## SLC9A3R2, Na(+)/H(+) exchange regulatory cofactor NHE-RF2 isoform a, Macaca mulatta

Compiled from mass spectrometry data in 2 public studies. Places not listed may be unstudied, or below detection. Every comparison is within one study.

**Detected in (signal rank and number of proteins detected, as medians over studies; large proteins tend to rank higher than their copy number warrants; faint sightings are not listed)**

- lung | rank 560 of 6200 (1 study)
- thyroid gland | rank 860 of 5000 (1 study)
- uterus | rank 1700 of 4800 (1 study)
- kidney | rank 1900 of 5900 (1 study)
- liver | rank 1800 of 4900 (1 study)
- heart | rank 1700 of 3300 (1 study)
- ileocecum | rank 2400 of 5300 (1 study)
- hypothalamus | rank 2600 of 6100 (1 study)
- adrenal gland | rank 2900 of 7100 (1 study)
- aortic arch | rank 2700 of 4800 (1 study)
- duodenum | rank 3000 of 5900 (1 study)
- frontal pole | rank 3100 of 6000 (1 study)
- superior temporal gyrus | rank 3200 of 6000 (1 study)
- pituitary gland | rank 3600 of 7200 (1 study)
- supramarginal gyrus | rank 3400 of 6200 (1 study)
- ovary | rank 2900 of 4400 (1 study)
- pancreas | rank 3600 of 5300 (1 study)
- stomach | rank 4300 of 6600 (1 study)

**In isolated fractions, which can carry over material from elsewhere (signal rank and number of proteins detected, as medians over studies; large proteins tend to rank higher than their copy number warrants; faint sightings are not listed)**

- prefrontal cortex, heat-stable fraction | rank 350 of 1200 (1 study)